== Chaetomium thermophilum CTHT_0026200, Structural maintenance of chromosomes protein [G0S6B9] ==

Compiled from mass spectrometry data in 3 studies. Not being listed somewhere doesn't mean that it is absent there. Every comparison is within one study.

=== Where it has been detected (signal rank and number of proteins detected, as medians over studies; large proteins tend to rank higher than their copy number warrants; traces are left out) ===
• mycelium — no. 340 of 3700 (1 study)
• cultured cells — no. 1400 of 5000 (1 study)

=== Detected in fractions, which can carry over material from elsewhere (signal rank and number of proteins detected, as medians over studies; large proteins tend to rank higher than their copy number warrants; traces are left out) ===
• cultured cells, high-molecular-weight SEC fractions — no. 440 of 3000 (1 study)